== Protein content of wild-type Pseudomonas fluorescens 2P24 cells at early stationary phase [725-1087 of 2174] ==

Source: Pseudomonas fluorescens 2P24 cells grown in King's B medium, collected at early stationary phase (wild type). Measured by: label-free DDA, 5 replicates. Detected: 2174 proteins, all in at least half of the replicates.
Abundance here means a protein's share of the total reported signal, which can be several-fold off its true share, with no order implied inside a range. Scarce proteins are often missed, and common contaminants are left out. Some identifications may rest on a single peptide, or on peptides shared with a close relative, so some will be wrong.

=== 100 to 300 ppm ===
2735113759 (Genome1_00011 glyQ glycyl-tRNA synthetase alpha chain)
2735113774 (Genome1_00026 metQ2 D-methionine transport system substrate-binding protein)
2735113783 (Genome1_00035 thrB homoserine kinase)
2735113786 (Genome1_00038 engB cell division checkpoint GTPase YihA)
2735113795 (Genome1_00047 algB Two-component response regulator AlgB)
2735113825 (Genome1_00077 fmt methionyl-tRNA formyltransferase)
2735113863 (Genome1_00115 uvrD ATP-dependent DNA helicase UvrD)
2735113906 (Genome1_00158 glucose-6-phosphate 1-epimerase)
2735113915 (Genome1_00167 Response regulator receiver domain-containing protein)
2735113944 (Genome1_00196 Uncharacterized conserved protein YjiS DUF1127 family)
2735113959 (Genome1_00211 Uncharacterized conserved protein YdgA DUF945 family)
2735113969 (Genome1_00221 hypothetical protein)
2735114000 (Genome1_00252 transcriptional regulator GntR family)
2735114035 (Genome1_00287 D-methionine transport system substrate-binding protein)
2735114048 (Genome1_00300 HAD-superfamily subfamily IB hydrolase TIGR01490)
2735114098 (Genome1_00350 oxidoreductase alpha (molybdopterin) subunit)
2735114147 (Genome1_00399 AsmA protein)
2735114174 (Genome1_00426 glgP starch phosphorylase)
2735114181 (Genome1_00433 apolipoprotein D and lipocalin family protein)
2735114191 (Genome1_00443 glycine betaine/proline transport system substrate-binding protein)
2735114197 (Genome1_00449 Aromatic amino acid lyase)
2735114213 (Genome1_00465 sec-independent protein translocase protein TatB)
2735114214 (Genome1_00466 sec-independent protein translocase protein TatA)
2735114216 (Genome1_00468 phosphoribosyl-AMP cyclohydrolase)
2735114222 (Genome1_00474 poly(hydroxyalkanoate) granule-associated protein)
2735114236 (Genome1_00488 mrcA penicillin-binding protein 1A)
2735114319 (Genome1_00571 rfaF heptosyltransferase-2)
2735114331 (Genome1_00583 hypothetical protein)
2735114335 (Genome1_00587 ATP-binding cassette subfamily B MsbA)
2735114359 (Genome1_00611 hypothetical protein)
2735114360 (Genome1_00612 Uncharacterized membrane protein affecting hemolysin expression)
2735114365 (Genome1_00617 thiosulfate sulfurtransferase)
2735114376 (Genome1_00628 mutL DNA mismatch repair protein MutL)
2735114390 (Genome1_00642 rpsR SSU ribosomal protein S18P)
2735114407 (Genome1_00659 nadE NH(3)-dependent NAD(+) synthetase)
2735114450 (Genome1_00702 iron complex transport system substrate-binding protein)
2735114519 (Genome1_00771 Short-chain dehydrogenase)
2735114529 (Genome1_00781 mmsA-1 methylmalonate-semialdehyde dehydrogenase [acylating])
2735114542 (Genome1_00794 methylmalonate-semialdehyde dehydrogenase [acylating])
2735114613 (Genome1_00866 L-lactate dehydrogenase complex protein LldF)
2735114632 (Genome1_00885 rlmE 23S rRNA Um-2552 2'-O-methyltransferase)
2735114672 (Genome1_00925 dppD dipeptide transport system ATP-binding protein)
2735114673 (Genome1_00926 dppC dipeptide transport system permease protein)
2735114677 (Genome1_00930 dipeptide transport system substrate-binding protein)
2735114683 (Genome1_00936 roxR two component transcriptional regulator Fis family)
2735114714 (Genome1_00967 fumC1 fumarase class II)
2735114721 (Genome1_00974 ptsN PTS IIA-like nitrogen-regulatory protein PtsN)
2735114722 (Genome1_00975 yhbH sigma 54 modulation protein)
2735114724 (Genome1_00977 rpoN RNA polymerase sigma 54 subunit RpoN/SigL)
2735114728 (Genome1_00981 kdsC 3-deoxy-D-manno-octulosonate 8-phosphate phosphatase (KDO 8-P phosphatase))
2735114729 (Genome1_00982 kdsD arabinose-5-phosphate isomerase)
2735114732 (Genome1_00985 ttg2C phospholipid/cholesterol/gamma-HCH transport system substrate-binding protein)
2735114735 (Genome1_00988 ttg2F Acid stress-induced BolA-like protein IbaG/YrbA predicted regulator of iron metabolism)
2735114737 (Genome1_00990 hisG ATP phosphoribosyltransferase (homohexameric))
2735114748 (Genome1_01001 alkK fatty-acyl-CoA synthase)
2735114791 (Genome1_01044 hscA Chaperone protein HscA)
2735114802 (Genome1_01055 der GTP-binding protein)
2735114831 (Genome1_01084 ffh signal recognition particle subunit FFH/SRP54 (srp54))
2735114833 (Genome1_01086 rimM 16S rRNA processing protein RimM)
2735114906 (Genome1_01159 pyrH uridylate kinase)
2735114910 (Genome1_01163 1-deoxy-D-xylulose 5-phosphate reductoisomerase)
2735114916 (Genome1_01169 lpxA acyl-[acyl-carrier-protein]--UDP-N-acetylglucosamine O-acyltransferase)
2735114932 (Genome1_01185 surE 5'-nucleotidase /3'-nucleotidase /exopolyphosphatase)
2735115006 (Genome1_01259 dcd dCTP deaminase)
2735115019 (Genome1_01272 acyl-homoserine-lactone acylase)
2735115037 (Genome1_01290 cysteine synthase A)
2735115046
2735115084 (Genome1_01337 hexR transcriptional regulator RpiR family)
2735115153 (Genome1_01406 xenB 2 4-dienoyl-CoA reductase)
2735115212 (Genome1_01465 hypothetical protein)
2735115227 (Genome1_01480 Beta-barrel assembly machine subunit BamC)
2735115275 (Genome1_01528 cysK cysteine synthase)
2735115281 (Genome1_01534 hrpA ATP-dependent helicase HrpA)
2735115360 (Genome1_01613 flgI flagellar P-ring protein precursor FlgI)
2735115370 (Genome1_01623 fleQ sigma-54 specific transcriptional regulator flagellar regulatory protein A)
2735115396 (Genome1_01649 fliA RNA polymerase sigma 28 subunit SigD/FliA/WhiG)
2735115398 (Genome1_01651 cheZ chemotaxis phosphatase CheZ)
2735115399 (Genome1_01652 two-component system chemotaxis family sensor kinase CheA)
2735115400 (Genome1_01653 cheB2 two-component system chemotaxis family response regulator CheB)
2735115417 (Genome1_01670 cytochrome c-type biogenesis protein CcmH)
2735115445 (Genome1_01698 NAD(P)-dependent dehydrogenase short-chain alcohol dehydrogenase family)
2735115460 (Genome1_01713 chain length determinant protein (polysaccharide antigen chain regulator))
2735115523 (Genome1_01776 htpX Heat shock protein. Metallo peptidase. MEROPS family M48B)
2735115567 (Genome1_01820 amino acid adenylation domain-containing protein)
2735115568 (Genome1_01821 non-ribosomal peptide synthase domain TIGR01720/amino acid adenylation domain-containing protein)
2735115587 (Genome1_01840 cmpX Mechanosensitive ion channel)
2735115640 (Genome1_01893 DNA ligase (NAD+))
2735115648 (Genome1_01901 dnaX DNA polymerase III gamma subunit /DNA polymerase III tau subunit)
2735115669 (Genome1_01922 cytochrome c oxidase cbb3-type subunit 2)
2735115670 (Genome1_01923 ccoN-1 cytochrome c oxidase cbb3-type subunit 1)
2735115694 (Genome1_01947 psrA transcriptional regulator TetR family)
2735115698 (Genome1_01951 mfd transcription-repair coupling factor)
2735115802 (Genome1_02055 sstT serine/threonine transporter)
2735115854 (Genome1_02107 liuR transcriptional regulator MerR family)
2735115891 (Genome1_02144 porphobilinogen synthase)
2735116158 (Genome1_02411 NADPH-glutathione reductase)
2735116159 (Genome1_02412 ahpC peroxiredoxin (alkyl hydroperoxide reductase subunit C))
2735116163 (Genome1_02416 hypothetical protein)
2735116344 (Genome1_02597 NADP-dependent aldehyde dehydrogenase)
2735116465 (Genome1_02718 molybdopterin molybdochelatase)
2735116777 (Genome1_03030 hypothetical protein)
2735116785 (Genome1_03038 hypothetical protein)
2735116788 (Genome1_03041 acetyl-CoA synthetase)
2735116931 (Genome1_03184 pedI aldehyde dehydrogenase)
2735116932 (Genome1_03185 pedH alcohol dehydrogenase (cytochrome c))
2735116936 (Genome1_03189 cytochrome c-550 PedF)
2735117064 (Genome1_03317 universal stress protein E)
2735117078 (Genome1_03331 amidase)
2735117143 (Genome1_03396 nspC carboxynorspermidine decarboxylase)
2735117167 (Genome1_03420 Taurine dioxygenase alpha-ketoglutarate-dependent)
2735117216 (Genome1_03469 multidrug efflux pump)
2735117338 (Genome1_03591 transcriptional regulator TetR family)
2735117524 (Genome1_03777 cysG uroporphyrinogen-III C-methyltransferase /precorrin-2 dehydrogenase)
2735117716 (Genome1_03969 DedD protein)
2735117722 (Genome1_03975 FimV N-terminal domain-containing protein)
2735117727 (Genome1_03980 leuD 3-isopropylmalate dehydratase small subunit)
2735117784 (Genome1_04037 Zn-dependent dipeptidase dipeptidase homolog)
2735117938 (Genome1_04191 rpmF LSU ribosomal protein L32P)
2735117939 (Genome1_04192 uncharacterized protein)
2735117952 (Genome1_04205 hypothetical protein)
2735117960 (Genome1_04213 glutathione S-transferase)
2735118008 (Genome1_04261 gpsA glycerol-3-phosphate dehydrogenase (NAD(P)+))
2735118051 (Genome1_04304 sbp2 sulfate transport system substrate-binding protein)
2735118060 (Genome1_04313 aroC chorismate synthase)
2735118064 (Genome1_04317 Nicotinamidase-related amidase)
2735118086 (Genome1_04339 minE cell division topological specificity factor MinE)
2735118119 (Genome1_04372 hypothetical protein)
2735118157 (Genome1_04410 cobB hydrogenobyrinic acid a c-diamide synthase (glutamine-hydrolysing) /cobyrinate a c-diamide synthase)
2735118168 (Genome1_04421 Protein of unknown function (DUF3108))
2735118180 (Genome1_04433 hypothetical protein)
2735118290 (Genome1_04543 ribosomal large subunit pseudouridine synthase B)
2735118326 (Genome1_04579 hypothetical protein)
2735118362 (Genome1_04615 tdcG L-serine ammonia-lyase)
2735118382 (Genome1_04635 tolR Cell division and transport-associated protein TolR)
2735118392 (Genome1_04645 starvation-inducible DNA-binding protein)
2735118398 (Genome1_04651 small conductance mechanosensitive channel)
2735118474 (Genome1_04727 amino acid/polyamine/organocation transporter APC superfamily)
2735118514 (Genome1_04767 rnc RNAse III)
2735118539 (Genome1_04792 phospholipase/carboxylesterase)
2735118553 (Genome1_04806 L-arginine-binding protein /L-ornithine-binding protein)
2735118556 (Genome1_04809 cyclic pyranopterin monophosphate synthase subunit MoaC)
2735118557 (Genome1_04810 PhoH-like ATPase)
2735118559 (Genome1_04812 hypothetical protein)
2735118573 (Genome1_04826 Short-chain dehydrogenase)
2735118597 (Genome1_04850 peptidoglycan synthetase FtsI)
2735118600 (Genome1_04853 rsmH 16S rRNA (cytosine1402-N4)-methyltransferase)
2735118606 (Genome1_04859 Osmotically-inducible protein OsmY contains BON domain)
2735118620 (Genome1_04873 hypothetical protein)
2735118621 (Genome1_04874 Outer membrane protein OmpA)
2735118631 (Genome1_04884 cytochrome bo3 quinol oxidase subunit 2)
2735118638 (Genome1_04891 gluconate 2-dehydrogenase)
2735118683 (Genome1_04936 2 4-dienoyl-CoA reductase)
2735118686 (Genome1_04939 pta phosphotransacetylase)
2735118708 (Genome1_04961 hpt hypoxanthine phosphoribosyltransferase)
2735118719 (Genome1_04972 lipid A 3-O-deacylase)
2735118775 (Genome1_05028 ilvN acetolactate synthase small subunit)
2735118779 (Genome1_05032 hypothetical protein)
2735118780 (Genome1_05033 mrcB penicillin-binding protein 1B)
2735118799 (Genome1_05052 pantothenate synthetase)
2735118922 (Genome1_05175 Methyltransferase domain-containing protein)
2735118943 (Genome1_05196 transcriptional regulator AsnC family)
2735118987 (Genome1_05240 Uncharacterized conserved protein)
2735118993 (Genome1_05246 hdhA aldehyde dehydrogenase)
2735119007 (Genome1_05260 Predicted helicase)
2735119015 (Genome1_05268 Lysophospholipase alpha-beta hydrolase superfamily)
2735119021 (Genome1_05274 Uncharacterized conserved protein YgiB involved in bioifilm formation UPF0441/DUF1190 family)
2735119025 (Genome1_05278 phage shock protein A (PspA) family protein)
2735119026 (Genome1_05279 hypothetical protein)
2735119060 (Genome1_05313 UDP-glucose 4-epimerase)
2735119086 (Genome1_05339 bfr2 bacterioferritin)
2735119211 (Genome1_05464 hypothetical protein)
2735119246 (Genome1_05499 cold-shock DNA-binding protein family)
2735119343 (Genome1_05596 amino acid ABC transporter substrate-binding protein PAAT family)
2735119365 (Genome1_05618 glutathione synthase)
2735119376 (Genome1_05629 proC pyrroline-5-carboxylate reductase)
2735119394 (Genome1_05647 zinc protease)
2735119412 (Genome1_05665 ilvD dihydroxyacid dehydratase)
2735119528 (Genome1_05781 ppk polyphosphate kinase)
2735119545 (Genome1_05798 algQ regulator of RpoD Rsd/AlgQ)
2735119548 (Genome1_05801 uroporphyrinogen III methyltransferase / synthase)
2735119579 (Genome1_05832 Cytochrome c5)
2735119596 (Genome1_05849 peptide/nickel transport system substrate-binding protein)
2735119603 (Genome1_05856 crc exodeoxyribonuclease-3)
2735119608 (Genome1_05861 gmk guanylate kinase)
2735119617 (Genome1_05870 oxyR transcriptional regulator LysR family)
2735119631 (Genome1_05884 serine/threonine-protein kinase PpkA)
2735119636 (Genome1_05889 type VI secretion system protein ImpJ)
2735119657 (Genome1_05910 SMI1-KNR4 cell-wall)

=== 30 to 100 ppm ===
2735113761 (Genome1_00013 htrB KDO2-lipid IV(A) lauroyltransferase)
2735113778 (Genome1_00030 hypothetical protein)
2735113788 (Genome1_00040 cytochrome c oxidase cbb3-type subunit III)
2735113880 (Genome1_00132 Protein N-acetyltransferase RimJ/RimL family)
2735113898 (Genome1_00150 asparaginase)
2735113907 (Genome1_00159 PA5371 acyl-CoA thioesterase YciA)
2735113951 (Genome1_00203 Crotonobetainyl-CoA:carnitine CoA-transferase CaiB)
2735113968 (Genome1_00220 hypothetical protein)
2735114046 (Genome1_00298 ptsP PTSINtr with GAF domain PtsP)
2735114051 (Genome1_00303 rpiA ribose-5-phosphate isomerase)
2735114075 (Genome1_00327 Predicted oxidoreductase)
2735114083 (Genome1_00335 ompR-1 Two-component response regulator OmpR)
2735114111 (Genome1_00363 Glucose-1-phosphate thymidylyltransferase)
2735114113 (Genome1_00365 hydroxylysine kinase)
2735114114 (Genome1_00366 aguA agmatine deiminase)
2735114149 (Genome1_00401 hisB imidazoleglycerol-phosphate dehydratase)
2735114157 (Genome1_00409 Septal ring factor EnvC activator of murein hydrolases AmiA and AmiB)
2735114176 (Genome1_00428 Protein of unknown function (DUF3999))
2735114193 (Genome1_00445 Binding-protein-dependent transport system inner membrane component)
2735114195 (Genome1_00447 Aromatic amino acid lyase)
2735114196 (Genome1_00448 Aromatic amino acid lyase)
2735114217 (Genome1_00469 ubiB 2-octaprenylphenol hydroxylase)
2735114264 (Genome1_00516 Protein of unknown function (DUF2846))
2735114281 (Genome1_00533 hutH-1 histidine ammonia-lyase)
2735114299 (Genome1_00551 potassium efflux system protein)
2735114318 (Genome1_00570 glnE glutamate-ammonia-ligase adenylyltransferase)
2735114338 (Genome1_00590 hldE D-alpha beta-D-heptose 7-phosphate 1-kinase /D-beta-D-heptose 1-phosphate adenylyltransferase)
2735114345 (Genome1_00597 outer membrane protein)
2735114375 (Genome1_00627 N-acetylmuramoyl-L-alanine amidase)
2735114388 (Genome1_00640 rlmB 23S rRNA Gm-2251 2'-O-methyltransferase)
2735114435 (Genome1_00687 cbpA curved DNA-binding protein)
2735114477 (Genome1_00729 prmA)
2735114505 (Genome1_00757 Cu+-exporting ATPase)
2735114649 (Genome1_00902 nadC nicotinate-nucleotide pyrophosphorylase [carboxylating])
2735114671 (Genome1_00924 dppF dipeptide transport system ATP-binding protein)
2735114684 (Genome1_00937 putative ATP-binding cassette transporter)
2735114709 (Genome1_00962 Putative modulator of DNA gyrase)
2735114711 (Genome1_00964 ribosome-associated protein)
2735114725 (Genome1_00978 lptB lipopolysaccharide export system ATP-binding protein)
2735114750 (Genome1_01003 Protein of unknown function (DUF1329))
2735114785 (Genome1_01038 cysE serine O-acetyltransferase)
2735114797 (Genome1_01050 cytoskeleton protein RodZ)
2735114823 (Genome1_01076 tRNA (mo5U34)-methyltransferase)
2735114827 (Genome1_01080 lon ATP dependent PIM1 peptidase. Serine peptidase. MEROPS family S16)
2735114871 (Genome1_01124 Outer membrane protein OmpA)
2735114908 (Genome1_01161 uppS Undecaprenyl pyrophosphate synthetase)
2735114915 (Genome1_01168 fabZ 3-hydroxyacyl-[acyl-carrier-protein] dehydratase)
2735114917 (Genome1_01170 lpxB lipid-A-disaccharide synthase)
2735114936 (Genome1_01189 fdxA ferredoxin)
2735114995 (Genome1_01248 Type IV secretory pathway VirJ component)
2735115000 (Genome1_01253 hypothetical protein)
2735115010 (Genome1_01263 hisP amino acid ABC transporter ATP-binding protein PAAT family)
2735115047
2735115094 (Genome1_01347 Acyl dehydratase)
2735115130 (Genome1_01383 pitA low-affinity inorganic phosphate transporter)
2735115143 (Genome1_01396 outer membrane porin OprD family)
2735115271 (Genome1_01524 PA2707 MoxR-like ATPase)
2735115277 (Genome1_01530 Aspartyl/Asparaginyl beta-hydroxylase)
2735115337 (Genome1_01590 uncharacterized protein)
2735115383 (Genome1_01636 flagellar FliL protein)
2735115401 (Genome1_01654 chemotaxis protein MotA)
2735115405 (Genome1_01658 cheW-2 CheW protein)
2735115413 (Genome1_01666 ccmE cytochrome c-type biogenesis protein CcmE)
2735115430 (Genome1_01683 polyphosphate:AMP phosphotransferase)
2735115447 (Genome1_01700 ubiG 3-demethylubiquinone-9 3-methyltransferase)
2735115449 (Genome1_01702 methylthioribose-1-phosphate isomerase)
2735115461 (Genome1_01714 dTDP-4-amino-4 6-dideoxygalactose transaminase)
2735115556 (Genome1_01809 hypothetical protein)
2735115584 (Genome1_01837 regulator of ribonuclease activity A)
2735115632 (Genome1_01885 transcriptional regulator GntR family)
2735115637 (Genome1_01890 transcriptional regulator GntR family)
2735115639 (Genome1_01892 zipA cell division protein ZipA)
2735115651 (Genome1_01904 recR DNA replication and repair protein RecR)
2735115652 (Genome1_01905 apt adenine phosphoribosyltransferase)
2735115678 (Genome1_01931 4-phosphoerythronate dehydrogenase)
2735115682 (Genome1_01935 soluble lytic murein transglycosylase)
2735115704 (Genome1_01957 glycerophosphoryl diester phosphodiesterase)
2735115707 (Genome1_01960 lolD lipoprotein-releasing system ATP-binding protein)
2735115713 (Genome1_01966 protein of unknown function (DUF4404))
2735115789 (Genome1_02042 hypothetical protein)
2735115811 (Genome1_02064 folD2 methenyltetrahydrofolate cyclohydrolase /5 10-methylenetetrahydrofolate dehydrogenase (NADP+))
2735115864 (Genome1_02117 amino acid/polyamine/organocation transporter APC superfamily)
2735115972 (Genome1_02225 inner membrane peptidase. Serine peptidase. MEROPS family S49)
2735115980 (Genome1_02233 nfuA Fe/S biogenesis protein NfuA)
2735115983 (Genome1_02236 cobalt transporter subunit CbtA)
2735115987 (Genome1_02240 protoporphyrin IX magnesium-chelatase)
2735116019 (Genome1_02272 gacA two component transcriptional regulator LuxR family)
2735116225 (Genome1_02478 Glutathione S-transferase)
2735116299 (Genome1_02552 Nucleotide-binding universal stress protein UspA family)
2735116440 (Genome1_02693 uroporphyrin-III C-methyltransferase)
2735116449 (Genome1_02702 dissimilatory nitrite reductase (NO-forming) cytochrome cd1 type apoprotein)
2735116457 (Genome1_02710 cAMP-binding domain of CRP or a regulatory subunit of cAMP-dependent protein kinases)
2735116535 (Genome1_02788 cstA carbon starvation protein)
2735116569 (Genome1_02822 6-phosphogluconate dehydrogenase (decarboxylating))
2735116621 (Genome1_02874 circadian clock protein KaiC)
2735116676 (Genome1_02929 UvrD-like helicase C-terminal domain-containing protein)
2735116705 (Genome1_02958 cystathione beta-lyase)
2735116778 (Genome1_03031 DNA-binding transcriptional regulator LysR family)
2735116849 (Genome1_03102 Lactate dehydrogenase)
2735116867 (Genome1_03120 Aldehyde dehydrogenase family protein)
2735117165 (Genome1_03418 Taurine dioxygenase alpha-ketoglutarate-dependent)
2735117208 (Genome1_03461 transcriptional regulator IclR family)
2735117215 (Genome1_03468 membrane fusion protein multidrug efflux system)
2735117535 (Genome1_03788 ATP-dependent Clp protease adapter protein ClpS)
2735117542 (Genome1_03795 hflD high frequency lysogenization protein)
2735117544 (Genome1_03797 50S ribosomal protein L16 3-hydroxylase)
2735117552 (Genome1_03805 nuoE NADH dehydrogenase subunit E)
2735117559 (Genome1_03812 nuoL NADH dehydrogenase subunit L)
2735117609 (Genome1_03862 rpmI LSU ribosomal protein L35P)
2735117620 (Genome1_03873 transcriptional regulator LacI family)
2735117731 (Genome1_03984 ibpA molecular chaperone IbpA)
2735117748 (Genome1_04001 putative protease)
2735117792 (Genome1_04045 non-ribosomal peptide synthase domain TIGR01720/amino acid adenylation domain-containing protein)
2735117799 (Genome1_04052 trans-aconitate 2-methyltransferase)
2735117844 (Genome1_04097 prpB methylisocitrate lyase)
2735117850 (Genome1_04103 thrH phosphoserine phosphatase)
2735117900 (Genome1_04153 protein of unknown function (DUF4398))
2735117908 (Genome1_04161 transcriptional regulator IclR family)
2735117937 (Genome1_04190 plsX phosphate:acyl-[acyl carrier protein] acyltransferase)
2735118005 (Genome1_04258 uncharacterized domain 1-containing protein)
2735118150 (Genome1_04403 alpha-ribazole phosphatase)
2735118167 (Genome1_04420 formyltetrahydrofolate-dependent phosphoribosylglycinamide formyltransferase)
2735118183 (Genome1_04436 arsenate reductase)
2735118228 (Genome1_04481 filamentous hemagglutinin)
2735118244 (Genome1_04497 Beta-eliminating lyase)
2735118315 (Genome1_04568 hypothetical protein)
2735118331 (Genome1_04584 pyrC dihydroorotase)
2735118332 (Genome1_04585 rnt RNAse T)
2735118350 (Genome1_04603 gltJ L-glutamate ABC transporter membrane protein /L-aspartate ABC transporter membrane protein)
2735118352 (Genome1_04605 gltL L-glutamate ABC transporter ATP-binding protein /L-aspartate ABC transporter ATP-binding protein)
2735118356 (Genome1_04609 hypothetical protein)
2735118378 (Genome1_04631 tol-pal system protein YbgF)
2735118408 (Genome1_04661 hypothetical protein)
2735118421 (Genome1_04674 MoxR-like ATPase)
2735118461 (Genome1_04714 beta-glucosidase)
2735118526 (Genome1_04779 nucleoid-associated protein)
2735118540 (Genome1_04793 rhlB ATP-dependent RNA helicase RhlB)
2735118591 (Genome1_04844 UDP-N-acetylglucosamine-N-acetylmuramylpentapeptide N-acetylglucosamine transferase)
2735118593 (Genome1_04846 murD UDP-N-acetylmuramoylalanine--D-glutamate ligase)
2735118619 (Genome1_04872 hypothetical protein)
2735118711 (Genome1_04964 ferrochelatase)
2735118724 (Genome1_04977 prfA bacterial peptide chain release factor 1 (bRF-1))
2735118754 (Genome1_05007 hypothetical protein)
2735118763 (Genome1_05016 Paraquat-inducible protein B)
2735118795 (Genome1_05048 cbrB Two-component response regulator CbrB)
2735118798 (Genome1_05051 ketopantoate hydroxymethyltransferase)
2735118845 (Genome1_05098 ribF FMN adenylyltransferase /riboflavin kinase)
2735118878 (Genome1_05131 cstA carbon starvation protein)
2735118915 (Genome1_05168 Glycosyltransferase involved in cell wall bisynthesis)
2735118954 (Genome1_05207 PA3979 hypothetical protein)
2735118968 (Genome1_05221 lipA lipoic acid synthetase)
2735119033 (Genome1_05286 Uncharacterized conserved protein YfaA DUF2138 family)
2735119037 (Genome1_05290 dxs 1-deoxy-D-xylulose-5-phosphate synthase)
2735119041 (Genome1_05294 ribA GTP cyclohydrolase II)
2735119051 (Genome1_05304 Uncharacterized lipoprotein YbaY)
2735119166 (Genome1_05419 rpe ribulose-5-phosphate 3-epimerase)
2735119186 (Genome1_05439 PrkA AAA domain-containing protein)
2735119230 (Genome1_05483 CBS domain-containing protein)
2735119379 (Genome1_05632 metX homoserine O-acetyltransferase)
2735119408 (Genome1_05661 HD-like signal output (HDOD) domain no enzymatic activity)
2735119469 (Genome1_05722 potG putrescine transport system ATP-binding protein)
2735119483 (Genome1_05736 lsfA 1-Cys peroxiredoxin)
2735119497 (Genome1_05750 aminomethyltransferase)
2735119500 (Genome1_05753 2-octaprenyl-6-methoxyphenol hydroxylase /2-octaprenyl-3-methyl-6-methoxy-1 4-benzoquinol hydroxylase)
2735119509 (Genome1_05762 HlyD family secretion protein)
2735119516 (Genome1_05769 glpT MFS transporter OPA family glycerol-3-phosphate transporter)
2735119519 (Genome1_05772 ubiD 3-octaprenyl-4hydroxybenzoate decarboxylase)
2735119532 (Genome1_05785 elbB Enhancing lycopene biosynthesis protein 2)
2735119547 (Genome1_05800 HemY protein)
2735119576 (Genome1_05829 rep ATP-dependent DNA helicase Rep)
2735119610 (Genome1_05863 spoT (p)ppGpp synthetase RelA/SpoT family)
2735119628 (Genome1_05881 Sulfatase-modifying factor enzyme 1)
2735119649 (Genome1_05902 type VI secretion system secreted protein VgrG)
2735119653 (Genome1_05906 hypothetical protein)
2735119654 (Genome1_05907 type VI secretion system secreted protein VgrG)